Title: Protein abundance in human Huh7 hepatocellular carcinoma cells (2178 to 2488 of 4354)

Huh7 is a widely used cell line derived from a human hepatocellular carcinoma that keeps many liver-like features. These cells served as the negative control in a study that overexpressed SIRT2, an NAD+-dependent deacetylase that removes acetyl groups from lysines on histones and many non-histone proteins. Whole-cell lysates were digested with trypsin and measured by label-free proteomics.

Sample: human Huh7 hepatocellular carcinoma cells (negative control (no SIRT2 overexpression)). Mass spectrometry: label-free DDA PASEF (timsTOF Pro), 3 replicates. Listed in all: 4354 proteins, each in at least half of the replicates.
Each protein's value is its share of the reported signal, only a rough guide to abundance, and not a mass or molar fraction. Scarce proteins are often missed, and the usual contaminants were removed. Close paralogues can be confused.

Kinesin-1 heavy chain (KIF5B): 73 ppm; SPRY domain-containing protein 4 (SPRYD4): 73 ppm; Unconventional myosin-Ie (MYO1E): 73 ppm; Semaphorin-4C (SEMA4C): 73 ppm, seen in 2 of 3; Microtubule-associated protein 4 (MAP4): 72 ppm; Ubiquitin carboxyl-terminal hydrolase isozyme L3 (UCHL3): 72 ppm; HCLS1-associated protein X-1 (HAX1): 72 ppm; Glycerol kinase 3 (GK3): 72 ppm.
COP9 signalosome complex subunit 3 (COPS3): 72 ppm; Transport and Golgi organization protein 1 homolog (MIA3): 72 ppm; Laminin subunit beta-1 (LAMB1): 72 ppm; Ubiquitin-conjugating enzyme E2 E1 (UBE2E1): 72 ppm; Serine palmitoyltransferase 1 (SPTLC1): 72 ppm; RNA polymerase-associated protein LEO1 (LEO1): 72 ppm; WASH complex subunit 5 (WASHC5): 72 ppm; Cleavage and polyadenylation specificity factor subunit 4 (CPSF4): 72 ppm.
Ankyrin repeat and LEM domain-containing protein 2 (ANKLE2): 71 ppm; Heterogeneous nuclear ribonucleoprotein L-like (HNRNPLL): 71 ppm; Protein MIX23 (MIX23): 71 ppm; Serine/threonine-protein kinase N2 (PKN2): 71 ppm; Mortality factor 4-like protein 2 (MORF4L2): 71 ppm; L-xylulose reductase (DCXR): 71 ppm; Armadillo repeat-containing protein 6 (ARMC6): 71 ppm; Immunoglobulin superfamily member 8 (IGSF8): 71 ppm.
TIP41-like protein (TIPRL): 71 ppm; Proton-transporting V-type ATPase complex assembly regulator TMEM9 (TMEM9): 71 ppm; Adenylate kinase isoenzyme 6 (AK6): 71 ppm; E3 ubiquitin-protein ligase Midline-1 (MID1): 71 ppm; Protein lin-7 homolog A (LIN7A): 71 ppm; AP-1 complex subunit beta-1 (AP1B1): 71 ppm; Glutamyl-tRNA(Gln) amidotransferase subunit B, mitochondrial (GATB): 71 ppm; Dynamin-1-like protein (DNM1L): 71 ppm.
Cingulin (CGN): 71 ppm; HBS1-like protein (HBS1L): 71 ppm; N-alpha-acetyltransferase 25, NatB auxiliary subunit (NAA25): 71 ppm; Nuclear protein localization protein 4 homolog (NPLOC4): 71 ppm; TraB domain-containing protein (TRABD): 71 ppm; SWI/SNF-related matrix-associated actin-dependent regulator of chromatin subfamily B member 1 (SMARCB1): 71 ppm; Peroxisomal membrane protein 11B (PEX11B): 71 ppm; Paired amphipathic helix protein Sin3a (SIN3A): 70 ppm.
Sister chromatid cohesion protein PDS5 homolog B (PDS5B): 70 ppm; Amyloid-beta precursor protein (APP): 70 ppm; Pre-mRNA 3'-end-processing factor FIP1 (FIP1L1): 70 ppm; Peptidyl-prolyl cis-trans isomerase H (PPIH): 70 ppm; Kinesin-like protein KIF20B (KIF20B): 70 ppm; AP-1 complex subunit sigma-1A (AP1S1): 70 ppm; Retinoid-inducible serine carboxypeptidase (SCPEP1): 70 ppm; Spliceosome associated factor 3, U4/U6 recycling protein (SART3): 70 ppm.
Structural maintenance of chromosomes protein 2 (SMC2): 70 ppm; Target of EGR1 protein 1 (TOE1): 70 ppm; E3 ubiquitin-protein ligase RING1 (RING1): 70 ppm; Protein AMBP (AMBP): 69 ppm; Sodium-dependent multivitamin transporter (SLC5A6): 69 ppm; Acyl-CoA (8-3)-desaturase (FADS1): 69 ppm; Huntingtin-interacting protein K (HYPK): 69 ppm; Secretory carrier-associated membrane protein 4 (SCAMP4): 69 ppm.
Cytochrome c oxidase subunit 6B1 (COX6B1): 69 ppm; Anamorsin (CIAPIN1): 69 ppm; Zinc finger CCCH domain-containing protein 15 (ZC3H15): 69 ppm; Ras-related protein Rab-5B (RAB5B): 69 ppm; Ribonucleases P/MRP protein subunit POP1 (POP1): 69 ppm; BET1 homolog (BET1): 69 ppm; Large ribosomal subunit protein mL55 (MRPL55): 69 ppm; Cyclic GMP-AMP phosphodiesterase SMPDL3A (SMPDL3A): 69 ppm.
V-type proton ATPase subunit F (ATP6V1F): 69 ppm; Mitochondrial intermediate peptidase (MIPEP): 69 ppm; Pre-mRNA-splicing factor RBM22 (RBM22): 69 ppm; Beta-1,4-galactosyltransferase 1 (B4GALT1): 69 ppm; Spermatid perinuclear RNA-binding protein (STRBP): 69 ppm; Sodium-coupled neutral amino acid symporter 1 (SLC38A1): 69 ppm; Lysophospholipase D GDPD1 (GDPD1): 68 ppm; Cullin-4B (CUL4B): 68 ppm.
BRCA2 and CDKN1A-interacting protein (BCCIP): 68 ppm; Nondiscriminating glutamyl-tRNA synthetase EARS2, mitochondrial (EARS2): 68 ppm; Delta(14)-sterol reductase TM7SF2 (TM7SF2): 68 ppm; Acetyl-coenzyme A transporter 1 (SLC33A1): 68 ppm; Zinc finger CCCH domain-containing protein 14 (ZC3H14): 68 ppm; Prefoldin subunit 5 (PFDN5): 68 ppm; Helicase MOV-10 (MOV10): 68 ppm; Methylosome protein WDR77 (WDR77): 68 ppm.
Prolyl 3-hydroxylase 1 (P3H1): 68 ppm; Caveolae-associated protein 1 (CAVIN1): 68 ppm; Ataxin-2-like protein (ATXN2L): 68 ppm; Immediate early response 3-interacting protein 1 (IER3IP1): 68 ppm, seen in 2 of 3; Glycerol-3-phosphate acyltransferase 3 (GPAT3): 68 ppm; Integrin alpha-V (ITGAV): 68 ppm; RNA polymerase-associated protein CTR9 homolog (CTR9): 68 ppm; Nucleolar transcription factor 1 (UBTF): 68 ppm.
6-phosphogluconolactonase (PGLS): 68 ppm; Protein ELYS (AHCTF1): 67 ppm; Cyclin-K (CCNK): 67 ppm; Mediator of DNA damage checkpoint protein 1 (MDC1): 67 ppm; Ubiquitin-conjugating enzyme E2 G2 (UBE2G2): 67 ppm; Protein SDA1 homolog (SDAD1): 67 ppm; Serine/arginine repetitive matrix protein 1 (SRRM1): 67 ppm; N-alpha-acetyltransferase 10 (NAA10): 67 ppm.
UTP--glucose-1-phosphate uridylyltransferase (UGP2): 67 ppm; Metal cation symporter ZIP14 (SLC39A14): 67 ppm; Glucosamine-6-phosphate deaminase 1 (GNPDA1): 67 ppm; Phosphatidylinositol transfer protein beta isoform (PITPNB): 67 ppm; Tapasin (TAPBP): 67 ppm; DnaJ homolog subfamily B member 6 (DNAJB6): 67 ppm; ELMO domain-containing protein 2 (ELMOD2): 66 ppm; Sodium/potassium-transporting ATPase subunit gamma (FXYD2): 66 ppm.
Cytoplasmic dynein 1 light intermediate chain 2 (DYNC1LI2): 66 ppm; Xaa-Pro dipeptidase (PEPD): 66 ppm; Vasodilator-stimulated phosphoprotein (VASP): 66 ppm; Cytochrome P450 20A1 (CYP20A1): 66 ppm; Guanylate-binding protein 2 (GBP2): 66 ppm; E3 ubiquitin-protein ligase RING2 (RNF2): 66 ppm; ATP-dependent RNA helicase DDX24 (DDX24): 66 ppm; Vacuolar protein sorting-associated protein 4B (VPS4B): 66 ppm.
26S proteasome non-ATPase regulatory subunit 5 (PSMD5): 66 ppm; Activator of basal transcription 1 (ABT1): 66 ppm; Kinesin-like protein KIFC1 (KIFC1): 66 ppm; Wolframin (WFS1): 66 ppm; RNA polymerase II-associated factor 1 homolog (PAF1): 66 ppm; Sialate O-acetylesterase (SIAE): 66 ppm; Xaa-Pro aminopeptidase 3 (XPNPEP3): 66 ppm; Phosphatidate cytidylyltransferase, mitochondrial (TAMM41): 66 ppm.
Fatty acyl-CoA reductase 1 (FAR1): 66 ppm; Programmed cell death protein 10 (PDCD10): 66 ppm; RNA helicase aquarius (AQR): 65 ppm; 1-acyl-sn-glycerol-3-phosphate acyltransferase alpha (AGPAT1): 65 ppm; Something about silencing protein 10 (UTP3): 65 ppm; Endophilin-B1 (SH3GLB1): 65 ppm; Peptidyl-prolyl cis-trans isomerase D (PPID): 65 ppm; Golgin subfamily A member 5 (GOLGA5): 65 ppm.
Endoribonuclease LACTB2 (LACTB2): 65 ppm; Hypoxanthine-guanine phosphoribosyltransferase (HPRT1): 65 ppm; (3R)-3-hydroxyacyl-CoA dehydrogenase (HSD17B8): 65 ppm; Vesicle-associated membrane protein 7 (VAMP7): 65 ppm; MICOS complex subunit MIC25 (CHCHD6): 65 ppm; SWI/SNF complex subunit SMARCC2 (SMARCC2): 65 ppm; Ras-related protein Rab-9A (RAB9A): 65 ppm; Zinc finger CCCH domain-containing protein 11A (ZC3H11A): 65 ppm.
Ankycorbin (RAI14): 64 ppm; Transmembrane protein 11, mitochondrial (TMEM11): 64 ppm; Myosin-10 (MYH10): 64 ppm; YTH domain-containing family protein 1 (YTHDF1): 64 ppm; YEATS domain-containing protein 2 (YEATS2): 64 ppm; Phospholipid phosphatase 3 (PLPP3): 64 ppm; Cytochrome c oxidase assembly protein COX11, mitochondrial (COX11): 64 ppm; DNA-directed RNA polymerase I subunit RPA1 (POLR1A): 64 ppm.
Pre-mRNA-splicing factor ATP-dependent RNA helicase DHX16 (DHX16): 64 ppm; Endophilin-A2 (SH3GL1): 64 ppm; RNA-binding protein 12B (RBM12B): 64 ppm; Microfibrillar-associated protein 1 (MFAP1): 64 ppm; Ubiquitin-like protein ISG15 (ISG15): 64 ppm; RNA binding motif protein, X-linked-like-1 (RBMXL1): 64 ppm; Lysosomal acid lipase/cholesteryl ester hydrolase (LIPA): 64 ppm; Interferon regulatory factor 2-binding protein 2 (IRF2BP2): 64 ppm.
Transmembrane protein 223 (TMEM223): 64 ppm; AP-1 complex subunit mu-1 (AP1M1): 64 ppm; Ras-related protein Rab-43 (RAB43): 64 ppm; 14 kDa phosphohistidine phosphatase (PHPT1): 64 ppm; Ubiquinol-cytochrome c reductase complex assembly factor 1 (UQCC1): 64 ppm; Large ribosomal subunit protein mL41 (MRPL41): 64 ppm; DnaJ homolog subfamily C member 9 (DNAJC9): 64 ppm; Glycoprotein-N-acetylgalactosamine 3-beta-galactosyltransferase 1 (C1GALT1): 64 ppm.
Aminopeptidase B (RNPEP): 63 ppm; DNA-directed RNA polymerase II subunit RPB3 (POLR2C): 63 ppm; Probable ATP-dependent RNA helicase DDX10 (DDX10): 63 ppm; Condensin complex subunit 3 (NCAPG): 63 ppm; Peroxisomal membrane protein PMP34 (SLC25A17): 63 ppm; Small ribosomal subunit protein mS40 (MRPS18B): 63 ppm; Protein YIPF3 (YIPF3): 63 ppm; RecQ-like DNA helicase BLM (BLM): 63 ppm.
DNA-directed RNA polymerase II subunit RPB4 (POLR2D): 63 ppm; Adrenodoxin, mitochondrial (FDX1): 63 ppm; Ferric-chelate reductase 1 (FRRS1): 63 ppm; Mitofusin-2 (MFN2): 63 ppm; Protein NDRG3 (NDRG3): 63 ppm; CD70 antigen (CD70): 63 ppm; ATP synthase subunit s, mitochondrial (DMAC2L): 63 ppm; Testis-expressed protein 264 (TEX264): 63 ppm.
Tight junction protein 2 (TJP2): 63 ppm; Threonine--tRNA ligase, mitochondrial (TARS2): 63 ppm; BRCA1-A complex subunit RAP80 (UIMC1): 62 ppm; Golgi resident protein GCP60 (ACBD3): 62 ppm; Protein tyrosine phosphatase type IVA 1 (PTP4A1): 62 ppm; Ras-related protein Rab-3D (RAB3D): 62 ppm; DnaJ homolog subfamily C member 7 (DNAJC7): 62 ppm; Protein SCO2 homolog, mitochondrial (SCO2): 62 ppm.
Serine/arginine repetitive matrix protein 2 (SRRM2): 62 ppm; Kelch-like protein 7 (KLHL7): 62 ppm; Nectin-2 (NECTIN2): 62 ppm; Pre-mRNA-splicing factor 38B (PRPF38B): 62 ppm; NF-kappa-B-repressing factor (NKRF): 62 ppm; Roundabout homolog 1 (ROBO1): 62 ppm; Cell cycle control protein 50A (TMEM30A): 62 ppm; GTP-binding protein Rheb (RHEB): 62 ppm.
55 kDa erythrocyte membrane protein (MPP1): 62 ppm; Protein O-glucosyltransferase 3 (POGLUT3): 62 ppm; Ras-related protein Rab-4A (RAB4A): 62 ppm; Ribonucleoprotein PTB-binding 1 (RAVER1): 62 ppm; Monoacylglycerol lipase ABHD6 (ABHD6): 62 ppm; RNA 3'-terminal phosphate cyclase-like protein (RCL1): 61 ppm; Bystin (BYSL): 61 ppm; Alpha-adducin (ADD1): 61 ppm.
Leucine-rich repeat serine/threonine-protein kinase 1 (LRRK1): 61 ppm, seen in 2 of 3; GPI-anchor transamidase component PIGS (PIGS): 61 ppm; Protein TASOR (TASOR): 61 ppm; Heat shock 70 kDa protein 4L (HSPA4L): 61 ppm; Presenilin-1 (PSEN1): 61 ppm; Haloacid dehalogenase-like hydrolase domain-containing protein 3 (HDHD3): 61 ppm; Tubulin--tyrosine ligase-like protein 12 (TTLL12): 61 ppm; 5'-nucleotidase domain-containing protein 2 (NT5DC2): 61 ppm.
Translation initiation factor eIF2B subunit alpha (EIF2B1): 61 ppm; Phosphatidylserine lipase ABHD16A (ABHD16A): 61 ppm; Glia maturation factor beta (GMFB): 61 ppm; Importin subunit alpha-3 (KPNA4): 61 ppm; N-acetyltransferase 8 (NAT8): 61 ppm; Serine protease HTRA2, mitochondrial (HTRA2): 61 ppm; ADP-ribose pyrophosphatase, mitochondrial (NUDT9): 61 ppm; Mitochondrial tRNA methylthiotransferase CDK5RAP1 (CDK5RAP1): 61 ppm.
Anion exchange protein 2 (SLC4A2): 60 ppm; Proteasome inhibitor PI31 subunit (PSMF1): 60 ppm; Interferon-inducible double-stranded RNA-dependent protein kinase activator A (PRKRA): 60 ppm; Epidermal growth factor receptor kinase substrate 8 (EPS8): 60 ppm; Syntaxin-10 (STX10): 60 ppm; Chaperone Ric-8A (RIC8A): 60 ppm; Cleavage and polyadenylation specificity factor subunit 3 (CPSF3): 60 ppm; Glutathione hydrolase 1 proenzyme (GGT1): 60 ppm.
Secernin-1 (SCRN1): 60 ppm; Dol-P-Man:Man(5)GlcNAc(2)-PP-Dol alpha-1,3-mannosyltransferase (ALG3): 60 ppm; 3-oxoacyl-[acyl-carrier-protein] reductase (CBR4): 60 ppm; Large ribosomal subunit protein uL23m (MRPL23): 60 ppm; La-related protein 4 (LARP4): 60 ppm; NF-X1-type zinc finger protein NFXL1 (NFXL1): 60 ppm; Inactive hydroxysteroid dehydrogenase-like protein 1 (HSDL1): 60 ppm; Cell division cycle protein 16 homolog (CDC16): 60 ppm.
Stromal membrane-associated protein 1 (SMAP1): 60 ppm; Probable ATP-dependent RNA helicase DHX37 (DHX37): 60 ppm; Methionine--tRNA ligase, mitochondrial (MARS2): 60 ppm; Exosome complex exonuclease RRP44 (DIS3): 60 ppm; GDP-fucose protein O-fucosyltransferase 2 (POFUT2): 60 ppm; Transcription elongation factor A protein 1 (TCEA1): 60 ppm; Delta-1-pyrroline-5-carboxylate dehydrogenase, mitochondrial (ALDH4A1): 59 ppm; ESF1 homolog (ESF1): 59 ppm.
Nuclear pore complex protein Nup153 (NUP153): 59 ppm; Lipoma-preferred partner (LPP): 59 ppm; Toll-interacting protein (TOLLIP): 59 ppm; Ran-specific GTPase-activating protein (RANBP1): 59 ppm; Etoposide-induced protein 2.4 homolog (EI24): 59 ppm; BolA-like protein 2 (BOLA2): 59 ppm; Peroxisomal membrane protein 4 (PXMP4): 59 ppm; Membrane cofactor protein (CD46): 59 ppm.
1-acyl-sn-glycerol-3-phosphate acyltransferase epsilon (AGPAT5): 59 ppm; Ubiquinone biosynthesis protein COQ9, mitochondrial (COQ9): 59 ppm; Transcriptional repressor p66-alpha (GATAD2A): 59 ppm; Mitochondrial ribonuclease P catalytic subunit (PRORP): 59 ppm; Testis-expressed protein 10 (TEX10): 59 ppm; Dolichyl pyrophosphate Man9GlcNAc2 alpha-1,3-glucosyltransferase (ALG6): 59 ppm; Transmembrane protein 161A (TMEM161A): 59 ppm; Ras-related protein Rab-34 (RAB34): 59 ppm.
5'-3' exonuclease PLD3 (PLD3): 59 ppm; Chloride intracellular channel protein 4 (CLIC4): 59 ppm; WD repeat-containing protein 11 (WDR11): 58 ppm; ATP-binding cassette sub-family C member 5 (ABCC5): 58 ppm; Cullin-1 (CUL1): 58 ppm; Nucleobindin-1 (NUCB1): 58 ppm; Lipase maturation factor 2 (LMF2): 58 ppm; Serine/threonine-protein phosphatase 2A activator (PTPA): 58 ppm.
SWI/SNF-related matrix-associated actin-dependent regulator of chromatin subfamily E member 1 (SMARCE1): 58 ppm; Density-regulated protein (DENR): 58 ppm; Mammalian ependymin-related protein 1 (EPDR1): 58 ppm; Anaphase-promoting complex subunit 7 (ANAPC7): 58 ppm; Required for meiotic nuclear division protein 1 homolog (RMND1): 58 ppm; Ras-related protein Rab-8B (RAB8B): 58 ppm; Oxysterol-binding protein 1 (OSBP): 58 ppm; Androgen-induced gene 1 protein (AIG1): 58 ppm.
Disks large homolog 1 (DLG1): 58 ppm; UDP-glucuronic acid decarboxylase 1 (UXS1): 58 ppm; Pleckstrin homology domain-containing family A member 7 (PLEKHA7): 58 ppm; Dual specificity protein phosphatase 3 (DUSP3): 58 ppm; Interleukin-18 (IL18): 58 ppm; Hepatoma-derived growth factor-related protein 2 (HDGFL2): 58 ppm; Structural maintenance of chromosomes flexible hinge domain-containing protein 1 (SMCHD1): 57 ppm; Pre-mRNA-splicing factor 38A (PRPF38A): 57 ppm.
Acylamino-acid-releasing enzyme (APEH): 57 ppm; Lipolysis-stimulated lipoprotein receptor (LSR): 57 ppm; Proteasome activator complex subunit 1 (PSME1): 57 ppm; Caveolin-1 (CAV1): 57 ppm; CDKN2AIP N-terminal-like protein (CDKN2AIPNL): 57 ppm; ADP-ribosylation factor 5 (ARF5): 57 ppm; Major prion protein (PRNP): 57 ppm; Gem-associated protein 5 (GEMIN5): 57 ppm.
Pseudouridylate synthase 1 homolog (PUS1): 57 ppm; FMR1-interacting protein NUFIP2 (NUFIP2): 57 ppm; Zinc finger CCCH domain-containing protein 7B (ZC3H7B): 57 ppm; Tissue alpha-L-fucosidase (FUCA1): 57 ppm; N-acetylgalactosaminyltransferase 7 (GALNT7): 57 ppm; 2-hydroxyacyl-CoA lyase 1 (HACL1): 57 ppm; Oxysterol-binding protein-related protein 8 (OSBPL8): 57 ppm; SEC23-interacting protein (SEC23IP): 57 ppm.
Nicotinate-nucleotide pyrophosphorylase [carboxylating] (QPRT): 56 ppm; Leucine-rich repeat flightless-interacting protein 1 (LRRFIP1): 56 ppm; Prenylated Rab acceptor protein 1 (RABAC1): 56 ppm; Glycogen debranching enzyme (AGL): 56 ppm; Nucleoside diphosphate kinase, mitochondrial (NME4): 56 ppm; N(G),N(G)-dimethylarginine dimethylaminohydrolase 1 (DDAH1): 56 ppm; N-alpha-acetyltransferase 50 (NAA50): 56 ppm; AT-rich interactive domain-containing protein 3A (ARID3A): 56 ppm.
MYG1 exonuclease (MYG1): 56 ppm; Serine/threonine-protein kinase 24 (STK24): 56 ppm; SNW domain-containing protein 1 (SNW1): 56 ppm; G-patch domain and KOW motifs-containing protein (GPKOW): 56 ppm; Amyloid beta precursor like protein 2 (APLP2): 56 ppm; Soluble calcium-activated nucleotidase 1 (CANT1): 56 ppm; Phospholipid hydroperoxide glutathione peroxidase GPX4 (GPX4): 56 ppm.